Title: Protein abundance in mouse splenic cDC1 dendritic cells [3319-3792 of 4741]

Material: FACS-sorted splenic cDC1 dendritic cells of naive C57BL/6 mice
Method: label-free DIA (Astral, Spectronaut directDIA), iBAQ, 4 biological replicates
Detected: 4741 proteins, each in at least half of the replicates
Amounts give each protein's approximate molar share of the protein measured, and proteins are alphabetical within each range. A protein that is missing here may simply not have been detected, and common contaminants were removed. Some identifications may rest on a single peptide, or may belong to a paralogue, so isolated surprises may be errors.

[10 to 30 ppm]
Ddx55 (ATP-dependent RNA helicase DDX55)
Eef1akmt1 (EEF1A lysine methyltransferase 1)
Ehbp1l1 (EH domain-binding protein 1-like protein 1)
Mcl1 (Induced myeloid leukemia cell differentiation protein Mcl-1 homolog)
Mcu (Calcium uniporter protein, mitochondrial)
Natd1 (Protein NATD1)
Pigt (GPI-anchor transamidase component PIGT)
Rin3 (Ras and Rab interactor 3)
Slc16a1 (Monocarboxylate transporter 1)
Tk2 (Thymidine kinase 2, mitochondrial)
Wdr44 (WD repeat-containing protein 44)

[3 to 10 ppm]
Aagab (Alpha- and gamma-adaptin-binding protein p34)
Abcf3 (ATP-binding cassette sub-family F member 3)
Abhd11 (sn-1-specific diacylglycerol lipase ABHD11)
Abhd6 (Monoacylglycerol lipase ABHD6)
Acadsb (Short/branched chain specific acyl-CoA dehydrogenase, mitochondrial)
Acsf3 (Malonate--CoA ligase ACSF3, mitochondrial)
Acss2 (Acetyl-coenzyme A synthetase, cytoplasmic)
Adam10 (Disintegrin and metalloproteinase domain-containing protein 10)
Adap1 (E9ArfGAP with dual PH domains 1)
Adap2 (Arf-GAP with dual PH domain-containing protein 2)
Adar (Double-stranded RNA-specific adenosine deaminase)
Aga (N(4)-(beta-N-acetylglucosaminyl)-L-asparaginase)
Agpat4 (1-acyl-sn-glycerol-3-phosphate acyltransferase delta)
Ahsp (Alpha-hemoglobin-stabilizing protein)
Akap13 (A-kinase anchor protein 13)
Akap8l (A-kinase anchor protein 8-like)
Akt2 (RAC-beta serine/threonine-protein kinase)
Aldh1l2 (Mitochondrial 10-formyltetrahydrofolate dehydrogenase)
Alg8 (Dolichyl pyrophosphate Glc1Man9GlcNAc2 alpha-1,3-glucosyltransferase)
Anapc2 (Anaphase-promoting complex subunit 2)
Anapc4 (Anaphase-promoting complex subunit 4)
Ankmy2 (Ankyrin repeat and MYND domain-containing protein 2)
Ano6 (Anoctamin-6)
Arfgap1 (ADP-ribosylation factor GTPase-activating protein 1)
Arfgap3 (ADP-ribosylation factor GTPase-activating protein 3)
Arfgef1 (Brefeldin A-inhibited guanine nucleotide-exchange protein 1)
Arid4a (AT-rich interactive domain-containing protein 4A)
Arl5a (ADP-ribosylation factor-like protein 5A)
Arl6ip6 (ADP-ribosylation factor-like protein 6-interacting protein 6)
Asb6 (Ankyrin repeat and SOCS box protein 6)
Ascc1 (Activating signal cointegrator 1 complex subunit 1)
Atad2 (ATPase family AAA domain-containing protein 2)
Atf7ip (Activating transcription factor 7-interacting protein 1)
Atg4b (Cysteine protease ATG4B)
Atp6ap1 (V-type proton ATPase subunit S1)
Atp6v0a2 (V-type proton ATPase 116 kDa subunit a 2)
B4galt1 (Beta-1,4-galactosyltransferase 1)
Bckdk (Branched-chain alpha-ketoacid dehydrogenase kinase)
Bcl11a (BCL11 transcription factor A)
Bcs1l (Mitochondrial chaperone BCS1)
Bdh1 (D-beta-hydroxybutyrate dehydrogenase, mitochondrial)
Bloc1s4 (Biogenesis of lysosome-related organelles complex 1 subunit 4)
Borcs7 (BLOC-1-related complex subunit 7)
Brd1 (Bromodomain-containing protein 1)
Brd7 (Bromodomain-containing protein 7)
Brd9 (Bromodomain-containing protein 9)
Bst1 (ADP-ribosyl cyclase/cyclic ADP-ribose hydrolase 2)
Cab39l (Calcium-binding protein 39-like)
Cactin (Splicing factor Cactin)
Camk1 (Calcium/calmodulin-dependent protein kinase type 1)
Card19 (Caspase recruitment domain-containing protein 19)
Card9 (Caspase recruitment domain-containing protein 9)
Casc3 (Protein CASC3)
Cav1 (Caveolin-1)
Cc2d1a (Coiled-coil and C2 domain-containing protein 1A)
Ccdc127 (Coiled-coil domain-containing protein 127)
Ccdc6 (Coiled-coil domain-containing protein 6)
Cd79b (B-cell antigen receptor complex-associated protein beta chain)
Cdc42bpb (Serine/threonine-protein kinase MRCK beta)
Cep170 (Centrosomal protein of 170 kDa)
Cers2 (Ceramide synthase 2)
Cfl2 (Cofilin-2)
Cfp (Properdin)
Cgas (Cyclic GMP-AMP synthase)
Champ1 (Chromosome alignment-maintaining phosphoprotein 1)
Chchd4 (Mitochondrial intermembrane space import and assembly protein 40)
Chd8 (Chromodomain-helicase-DNA-binding protein 8)
Chkb (Choline/ethanolamine kinase)
Chmp1b2 (Charged multivesicular body protein 1B2)
Ciao1 (Probable cytosolic iron-sulfur protein assembly protein CIAO1)
Ciao2a (Cytosolic iron-sulfur assembly component 2A)
Clcc1 (Chloride channel CLIC-like protein 1)
Clip1 (CAP-Gly domain-containing linker protein 1)
Cln5 (Bis(monoacylglycero)phosphate synthase CLN5)
Clptm1l (Lipid scramblase CLPTM1L)
Cnot11 (CCR4-NOT transcription complex subunit 11)
Coa3 (Cytochrome c oxidase assembly factor 3 homolog, mitochondrial)
Coa7 (Cytochrome c oxidase assembly factor 7)
Cog1 (Conserved oligomeric Golgi complex subunit 1)
Cog2 (Conserved oligomeric Golgi complex subunit 2)
Cog4 (Conserved oligomeric Golgi complex subunit 4)
Cog5 (Conserved oligomeric Golgi complex subunit 5)
Cog6 (Conserved oligomeric Golgi complex subunit 6)
Cog7 (Conserved oligomeric Golgi complex subunit 7)
Cog8 (Conserved oligomeric Golgi complex subunit 8)
Col1a1 (Collagen alpha-1(I) chain)
Col1a2 (Collagen alpha-2(I) chain)
Commd5 (COMM domain-containing protein 5)
Commd8 (COMM domain-containing protein 8)
Coq3 (Ubiquinone biosynthesis O-methyltransferase, mitochondrial)
Coq6 (Ubiquinone biosynthesis monooxygenase COQ6, mitochondrial)
Crebbp (Histone lysine acetyltransferase CREBBP)
Csf2ra (Granulocyte-macrophage colony-stimulating factor receptor subunit alpha)
Csnk1g3 (Casein kinase I isoform gamma-3)
Ctsw (Cathepsin W)
Cttn (Src substrate cortactin)
Cul4a (Cullin-4A)
Cyb561a3 (Lysosomal membrane ascorbate-dependent ferrireductase CYB561A3)
Cyb5r4 (Cytochrome b5 reductase 4)
Cyp27a1 (Sterol 26-hydroxylase, mitochondrial)
Cyp4f3 (Cytochrome P450 4F3)
Dapk3 (Death-associated protein kinase 3)
Dapp1 (Dual adapter for phosphotyrosine and 3-phosphotyrosine and 3-phosphoinositide)
Dars2 (Aspartate--tRNA ligase, mitochondrial)
Dcakd (Dephospho-CoA kinase domain-containing protein)
Ddx10 (Probable ATP-dependent RNA helicase DDX10)
Ddx31 (ATP-dependent DNA helicase DDX31)
Ddx49 (Probable ATP-dependent RNA helicase DDX49)
Degs1 (Sphingolipid delta(4)-desaturase DES1)
Dennd1b (DENN domain-containing protein 1B)
Derpc (Decreased expression in renal and prostate cancer protein)
Dgcr8 (Microprocessor complex subunit DGCR8)
Dgkz (Diacylglycerol kinase zeta)
Dhodh (Dihydroorotate dehydrogenase (quinone), mitochondrial)
Dhx36 (ATP-dependent DNA/RNA helicase DHX36)
Dido1 (Death-inducer obliterator 1)
Dip2b (Disco-interacting protein 2 homolog B)
Dnajc1 (DnaJ homolog subfamily C member 1)
Dph5 (Diphthine methyl ester synthase)
Dtd2 (D-aminoacyl-tRNA deacylase 2)
Dtnbp1 (Dysbindin)
Dus2 (tRNA-dihydrouridine(20) synthase [NAD(P)+]-like)
Dym (Dymeclin)
Dynlt5 (Dynein light chain Tctex-type 5)
E2f4 (Transcription factor E2F4)
Ecsit (Evolutionarily conserved signaling intermediate in Toll pathway, mitochondrial)
Eea1 (Early endosome antigen 1)
Egln1 (Egl nine homolog 1)
Ehmt2 (Histone-lysine N-methyltransferase EHMT2)
Eif4e2 (Eukaryotic translation initiation factor 4E type 2)
Elf4 (ETS-related transcription factor Elf-4)
Elovl1 (Very long chain fatty acid elongase 1)
Ercc2 (General transcription and DNA repair factor IIH helicase subunit XPD)
Exoc1 (Exocyst complex component 1)
Exoc6 (Exocyst complex component 6)
Exog (Nuclease EXOG, mitochondrial)
F8a1 (40-kDa huntingtin-associated protein)
Fahd1 (Oxaloacetate tautomerase FAHD1, mitochondrial)
Fam104a (A2A6Family with sequence similarity 104, member A)
Fam91a1 (Protein FAM91A1)
Fbxo4 (F-box only protein 4)
Fcf1 (rRNA-processing protein FCF1 homolog)
Fcho2 (F-BAR domain only protein 2)
Fgfr1op2 (FGFR1 oncogene partner 2 homolog)
Fhip2a (FHF complex subunit HOOK interacting protein 2A)
Fut8 (Alpha-(1,6)-fucosyltransferase)
Fxr2 (RNA-binding protein FXR2)
Gaa (Lysosomal alpha-glucosidase)
Gadd45gip1 (Large ribosomal subunit protein mL64)
Galnt2 (Polypeptide N-acetylgalactosaminyltransferase 2)
Gbp5 (Guanylate-binding protein 5)
Gga2 (ADP-ribosylation factor-binding protein GGA2)
Gga3 (ADP-ribosylation factor-binding protein GGA3)
Gigyf1 (GRB10-interacting GYF protein 1)
Gigyf2 (GRB10-interacting GYF protein 2)
Gimap5 (GTPase IMAP family member 5)
Gimap8 (GTPase IMAP family member 8)
Gins3 (DNA replication complex GINS protein PSF3)
Gmeb1 (Glucocorticoid modulatory element-binding protein 1)
Golim4 (Golgi integral membrane protein 4)
Gp2 (Pancreatic secretory granule membrane major glycoprotein GP2)
Grsf1 (G-rich sequence factor 1)
Gtf3c1 (General transcription factor 3C polypeptide 1)
Gtf3c3 (Q3General transcription factor IIIC, polypeptide 3)
Gtf3c4 (General transcription factor 3C polypeptide 4)
Hbs1l (HBS1-like protein)
Hccs (Holocytochrome c-type synthase)
Hdac6 (Protein deacetylase HDAC6)
Heatr5b (HEAT repeat-containing protein 5B)
Hectd1 (E3 ubiquitin-protein ligase HECTD1)
Helb (DNA helicase B)
Hemk2 (Methyltransferase HEMK2)
Hgh1 (Protein HGH1 homolog)
Hspa4l (Heat shock 70 kDa protein 4L)
Htt (Huntingtin)
Iba57 (Iron-sulfur cluster assembly factor IBA57, mitochondrial)
Inf2 (Inverted formin-2)
Ing1 (Inhibitor of growth protein 1)
Inpp5f (Phosphatidylinositide phosphatase SAC2)
Ints12 (Integrator complex subunit 12)
Ints14 (Integrator complex subunit 14)
Ipo11 (Importin-11)
Ipo8 (Importin-8)
Irag2 (Inositol 1,4,5-triphosphate receptor associated 2)
Irf2 (Interferon regulatory factor 2)
Itpr2 (Inositol 1,4,5-trisphosphate-gated calcium channel ITPR2)
Jagn1 (Protein jagunal homolog 1)
Kat8 (Histone acetyltransferase KAT8)
Kdm2a (Lysine-specific demethylase 2A)
Keap1 (Kelch-like ECH-associated protein 1)
Kifc1 (Kinesin-like protein KIFC1)
Kin (DNA/RNA-binding protein KIN17)
Klf13 (Krueppel-like factor 13)
Klhdc4 (Kelch domain-containing protein 4)
Kri1 (Protein KRI1 homolog)
Krt18 (Keratin, type I cytoskeletal 18)
Kti12 (Protein KTI12 homolog)
Lancl1 (Glutathione S-transferase LANCL1)
Leng1 (Leukocyte receptor cluster member 1 homolog)
Leprot (Leptin receptor gene-related protein)
Letmd1 (LETM1 domain-containing protein 1)
Lgals9 (Galectin-9)
Lig3 (DNA ligase 3)
Lpgat1 (Acyl-CoA:lysophosphatidylglycerol acyltransferase 1)
Lpp (Lipoma-preferred partner homolog)
Lrrc8c (Volume-regulated anion channel subunit LRRC8C)
LRWD1 (Leucine-rich repeat and WD repeat-containing protein 1)
Lsm1 (U6 snRNA-associated Sm-like protein LSm1)
Macf1 (Microtubule-actin cross-linking factor 1, isoforms 1/2/3/4)
Manba (Beta-mannosidase)
Maoa (Amine oxidase [flavin-containing] A)
Mark2 (Serine/threonine-protein kinase MARK2)
Mcee (Methylmalonyl-CoA epimerase, mitochondrial)
Mdc1 (Mediator of DNA damage checkpoint protein 1)
Me1 (NADP-dependent malic enzyme)
Med17 (Mediator of RNA polymerase II transcription subunit 17)
Med30 (Mediator of RNA polymerase II transcription subunit 30)
Med8 (Mediator of RNA polymerase II transcription subunit 8)
Mef2a (Myocyte-specific enhancer factor 2A)
Mink1 (Misshapen-like kinase 1)
Mknk1 (MAP kinase-interacting serine/threonine-protein kinase 1)
Mmp8 (Neutrophil collagenase)
Mnat1 (CDK-activating kinase assembly factor MAT1)
Mocs3 (Adenylyltransferase and sulfurtransferase MOCS3)
Mrpl14 (Large ribosomal subunit protein uL14m)
Mrpl23 (Large ribosomal subunit protein uL23m)
Mrpl28 (Large ribosomal subunit protein bL28m)
Mrpl45 (Large ribosomal subunit protein mL45)
Mrpl48 (Large ribosomal subunit protein mL48)
Mrps10 (Small ribosomal subunit protein uS10m)
Mrps18b (Small ribosomal subunit protein mS40)
Mrps31 (Small ribosomal subunit protein mS31)
Mrps5 (Small ribosomal subunit protein uS5m)
Mrps9 (Small ribosomal subunit protein uS9m)
Mtmr12 (Myotubularin-related protein 12)
Mtor (Serine/threonine-protein kinase mTOR)
Mtpap (Poly(A) RNA polymerase, mitochondrial)
Mvb12a (Multivesicular body subunit 12A)
N4bp2l1 (NEDD4-binding protein 2-like 1)
Nacc1 (Nucleus accumbens-associated protein 1)
Nav1 (Neuron navigator 1)
Ncoa3 (Nuclear receptor coactivator 3)
Ncor1 (Nuclear receptor corepressor 1)
Ndrg3 (Protein NDRG3)
Ndufaf3 (NADH dehydrogenase [ubiquinone] 1 alpha subcomplex assembly factor 3)
Ndufb8 (NADH dehydrogenase [ubiquinone] 1 beta subcomplex subunit 8, mitochondrial)
Nek6 (Serine/threonine-protein kinase Nek6)
Nemf (Ribosome quality control complex subunit NEMF)
Nfkbib (NF-kappa-B inhibitor beta)
Nisch (Nischarin)
Nle1 (Notchless protein homolog 1)
Nmd3 (60S ribosomal export protein NMD3)
Nol11 (Nucleolar protein 11)
Nol12 (Nucleolar protein 12)
Nop14 (Nucleolar protein 14)
Npl (N-acetylneuraminate lyase)
Nrm (Nurim)
Nsmce3 (Non-structural maintenance of chromosomes element 3 homolog)
Ntf3 (Neurotrophin-3)
Osbpl8 (Oxysterol-binding protein-related protein 8)
Ovca2 (Esterase OVCA2)
Oxsm (3-oxoacyl-[acyl-carrier-protein] synthase, mitochondrial)
P01680 (Ig kappa chain V-IV region S107B)
P01786 (Ig heavy chain V region MOPC 47A)
P10404 (MLV-related proviral Env polyprotein)
Pacc1 (Proton-activated chloride channel)
Parg (Poly(ADP-ribose) glycohydrolase)
Parp14 (Protein mono-ADP-ribosyltransferase PARP14)
Pax5 (Paired box protein Pax-5)
Pclaf (PCNA-associated factor)
Pctp (Phosphatidylcholine transfer protein)
Pdpr (Pyruvate dehydrogenase phosphatase regulatory subunit, mitochondrial)
Pex14 (Peroxisomal membrane protein PEX14)
Pgm2l1 (Glucose 1,6-bisphosphate synthase)
Phf14 (PHD finger protein 14)
Phf2 (Lysine-specific demethylase PHF2)
Phf23 (PHD finger protein 23)
Phf3 (B2PHD finger protein 3)
Phf8 (Histone lysine demethylase PHF8)
Phip (PH-interacting protein)
Pi4ka (Phosphatidylinositol 4-kinase alpha)
Pi4kb (Phosphatidylinositol 4-kinase beta)
Pias4 (E3 SUMO-protein ligase PIAS4)
Pik3cb (Phosphatidylinositol 4,5-bisphosphate 3-kinase catalytic subunit beta isoform)
Pirb (Paired immunoglobulin-like receptor B)
Pitpnm1 (Membrane-associated phosphatidylinositol transfer protein 1)
Plekha1 (Pleckstrin homology domain-containing family A member 1)
Pnliprp2 (Pancreatic lipase-related protein 2)
Pogz (Pogo transposable element with ZNF domain)
Pold4 (DNA polymerase delta subunit 4)
Polr1g (DNA-directed RNA polymerase I subunit RPA34)
Polr3f (DNA-directed RNA polymerase III subunit RPC6)
Pom121 (Nuclear envelope pore membrane protein POM 121)
Ppm1f (Protein phosphatase 1F)
Ppp1r12c (Protein phosphatase 1 regulatory subunit 12C)
Ppp4r1 (Serine/threonine-protein phosphatase 4 regulatory subunit 1)
Prkab1 (5'-AMP-activated protein kinase subunit beta-1)
Prkca (Protein kinase C alpha type)
Ptgr1 (Prostaglandin reductase 1)
Ptpn12 (Tyrosine-protein phosphatase non-receptor type 12)
Pum2 (Pumilio homolog 2)
Pxk (PX domain-containing protein kinase-like protein)
Q9CQ90 (Uncharacterized protein C9orf85 homolog)
Q9D7E4 (UPF0449 protein C19orf25 homolog)
Rab19 (Ras-related protein Rab-19)
Rab29 (Ras-related protein Rab-7L1)
Rab33b (Ras-related protein Rab-33B)
Rab39a (Ras-related protein Rab-39A)
Rab9a (Ras-related protein Rab-9A)
Rabgap1 (Rab GTPase-activating protein 1)
Rabgap1l (Rab GTPase-activating protein 1-like)
Ralgapb (Ral GTPase-activating protein subunit beta)
Rbm19 (Probable RNA-binding protein 19)
Rbm33 (RNA-binding protein 33)
Rbm47 (RNA-binding protein 47)
Rbmx2 (RNA-binding motif protein, X-linked 2)
Rcbtb2 (RCC1 and BTB domain-containing protein 2)
Rcn3 (Reticulocalbin-3)
Rdh11 (Retinol dehydrogenase 11)
Rdh14 (Retinol dehydrogenase 14)
Rfk (Riboflavin kinase)
Rfx1 (MHC class II regulatory factor RFX1)
Rfx5 (DNA-binding protein Rfx5)
Rgs18 (Regulator of G-protein signaling 18)
Rgs3 (Regulator of G-protein signaling 3)
Rida (2-iminobutanoate/2-iminopropanoate deaminase)
Rimoc1 (RAB7A-interacting MON1-CCZ1 complex subunit 1)
Riok3 (Serine/threonine-protein kinase RIO3)
Ripor2 (Rho family-interacting cell polarization regulator 2)
Rnf31 (E3 ubiquitin-protein ligase RNF31)
Rpap3 (RNA polymerase II-associated protein 3)
Rprd1a (Regulation of nuclear pre-mRNA domain-containing protein 1A)
Rprd2 (Regulation of nuclear pre-mRNA domain-containing protein 2)
Rps6kb2 (Ribosomal protein S6 kinase beta-2)
Rraga (Ras-related GTP-binding protein A)
Rrm1 (Ribonucleoside-diphosphate reductase large subunit)
Rrp1b (Ribosomal RNA processing protein 1 homolog B)
Rsbn1l (D3Z0Round spermatid basic protein 1-like)
Rxra (Retinoic acid receptor RXR-alpha)
Samsn1 (SAM domain-containing protein SAMSN-1)
Sap130 (Histone deacetylase complex subunit SAP130)
Scaf1 (Splicing factor, arginine/serine-rich 19)
Scaf8 (SR-related and CTD-associated factor 8)
Sco1 (Protein SCO1 homolog, mitochondrial)
Scrn2 (Secernin-2)
Sde2 (Splicing regulator SDE2)
Sdf2 (Stromal cell-derived factor 2)
Sec16a (Protein transport protein Sec16A)
Serinc3 (Serine incorporator 3)
Serpina1b (Alpha-1-antitrypsin 1-2)
Serpinb5 (Serpin B5)
Setd7 (Histone-lysine N-methyltransferase SETD7)
Sfswap (Splicing factor, suppressor of white-apricot homolog)
Sgf29 (SAGA-associated factor 29)
Skic2 (Superkiller complex protein 2)
Skic3 (Superkiller complex protein 3)
Slc2a3 (Solute carrier family 2, facilitated glucose transporter member 3)
Slc35e1 (Solute carrier family 35 member E1)
Slc35f6 (Solute carrier family 35 member F6)
Slc9a9 (Sodium/hydrogen exchanger 9)
Slpi (Antileukoproteinase)
Slu7 (Pre-mRNA-splicing factor SLU7)
Smad1 (Mothers against decapentaplegic homolog 1)
Smarcal1 (SWI/SNF-related matrix-associated actin-dependent regulator of chromatin subfamily A-like protein 1)
Smarcd1 (SWI/SNF-related matrix-associated actin-dependent regulator of chromatin subfamily D member 1)
Smc5 (Structural maintenance of chromosomes protein 5)
Snx15 (Sorting nexin-15)
Srd5a3 (Polyprenal reductase)
Srgap2 (SLIT-ROBO Rho GTPase-activating protein 2)
St3gal4 (CMP-N-acetylneuraminate-beta-galactosamide-alpha-2,3-sialyltransferase 4)
Stambp (STAM-binding protein)
Stau1 (Double-stranded RNA-binding protein Staufen homolog 1)
Stx16 (Syntaxin-16)
Suds3 (Sin3 histone deacetylase corepressor complex component SDS3)
Sumf1 (Formylglycine-generating enzyme)
Suox (Sulfite oxidase, mitochondrial)
Supv3l1 (ATP-dependent RNA helicase SUPV3L1, mitochondrial)
Suz12 (Polycomb protein Suz12)
Sycn (Syncollin)
Taf5 (Transcription initiation factor TFIID subunit 5)
Taf6 (Transcription initiation factor TFIID subunit 6)
Tamm41 (Phosphatidate cytidylyltransferase, mitochondrial)
Tars2 (Threonine--tRNA ligase, mitochondrial)
Tbk1 (Serine/threonine-protein kinase TBK1)
Tefm (Transcription elongation factor, mitochondrial)
Terf2 (Telomeric repeat-binding factor 2)
Terf2ip (Telomeric repeat-binding factor 2-interacting protein 1)
Timm21 (Mitochondrial import inner membrane translocase subunit Tim21)
Timm23 (Mitochondrial import inner membrane translocase subunit Tim23)
Tlr12 (Toll-like receptor 12)
Tmbim6 (Bax inhibitor 1)
Tmed11 (Transmembrane emp24 domain-containing protein 11)
Tmem106b (Transmembrane protein 106B)
Tmem30a (Cell cycle control protein 50A)
Tmem65 (Transmembrane protein 65)
Tmx4 (Thioredoxin-related transmembrane protein 4)
Tnip2 (TNFAIP3-interacting protein 2)
Tor1aip2 (Torsin-1A-interacting protein 2)
Tppp (Tubulin polymerization-promoting protein)
Tppp3 (Tubulin polymerization-promoting protein family member 3)
Trim14 (Tripartite motif-containing protein 14)
Trim30a (Tripartite motif-containing protein 30A)
Trim33 (E3 ubiquitin-protein ligase TRIM33)
Trim56 (E3 ubiquitin-protein ligase TRIM56)
Trit1 (tRNA dimethylallyltransferase)
Trmt1l (tRNA (guanine(27)-N(2))-dimethyltransferase)
Trrap (Transformation/transcription domain-associated protein)
Tsc22d4 (TSC22 domain family protein 4)
Tsen54 (tRNA-splicing endonuclease subunit Sen54)
Ttpal (Alpha-tocopherol transfer protein-like)
Tubgcp2 (Gamma-tubulin complex component 2)
Tubgcp3 (Gamma-tubulin complex component 3)
Tut1 (Speckle targeted PIP5K1A-regulated poly(A) polymerase)
Txn2 (Thioredoxin, mitochondrial)
Txndc15 (Thioredoxin domain-containing protein 15)
Txndc9 (Thioredoxin domain-containing protein 9)
Ubap2 (Ubiquitin-associated protein 2)
Ube2j1 (Ubiquitin-conjugating enzyme E2 J1)
Ube2o ((E3-independent) E2 ubiquitin-conjugating enzyme UBE2O)
Ube2v2 (Ubiquitin-conjugating enzyme E2 variant 2)
Ube4a (Ubiquitin conjugation factor E4 A)
Ube4b (Ubiquitin conjugation factor E4 B)
Ubl7 (Ubiquitin-like protein 7)
Ubr5 (E3 ubiquitin-protein ligase UBR5)
Ubr7 (Putative E3 ubiquitin-protein ligase UBR7)
Uhrf1 (E3 ubiquitin-protein ligase UHRF1)
Uimc1 (BRCA1-A complex subunit RAP80)
Upf2 (Regulator of nonsense transcripts 2)
Upf3b (Q3UPF3 regulator of nonsense transcripts homolog B (yeast))
Usf2 (Upstream stimulatory factor 2)
Usp24 (Ubiquitin carboxyl-terminal hydrolase 24)
Usp25 (Ubiquitin carboxyl-terminal hydrolase 25)
Utp20 (Small subunit processome component 20 homolog)
Utp6 (U3 small nucleolar RNA-associated protein 6 homolog)
Uvrag (UV radiation resistance-associated protein)
Vps50 (Syndetin)
Vps52 (Vacuolar protein sorting-associated protein 52 homolog)
Vps53 (Vacuolar protein sorting-associated protein 53 homolog)
Vwa8 (von Willebrand factor A domain-containing protein 8)
Washc5 (WASH complex subunit 5)
Wbp4 (WW domain-binding protein 4)
Wdfy1 (WD repeat and FYVE domain-containing protein 1)
Wdr48 (WD repeat-containing protein 48)
Wdr70 (WD repeat-containing protein 70)
Wdr74 (WD repeat-containing protein 74)
Wdr75 (WD repeat-containing protein 75)
Wdr81 (WD repeat-containing protein 81)
Wipi2 (WD repeat domain phosphoinositide-interacting protein 2)
Wiz (Protein Wiz)
Wrnip1 (ATPase WRNIP1)
Xdh (Xanthine dehydrogenase/oxidase)
Xrcc5 (X-ray repair cross-complementing protein 5)
Yaf2 (YY1-associated factor 2)
Yeats4 (YEATS domain-containing protein 4)
Zdhhc13 (Palmitoyltransferase ZDHHC13)
Zfand1 (AN1-type zinc finger protein 1)
Zgpat (Zinc finger CCCH-type with G patch domain-containing protein)
Zmynd8 (Q3U1Zinc finger, MYND-type containing 8)
Znf346 (Zinc finger protein 346)
Znf366 (Zinc finger protein 366)
Znf830 (Zinc finger protein 830)
Znrd2 (Protein ZNRD2)
Zw10 (Centromere/kinetochore protein zw10 homolog)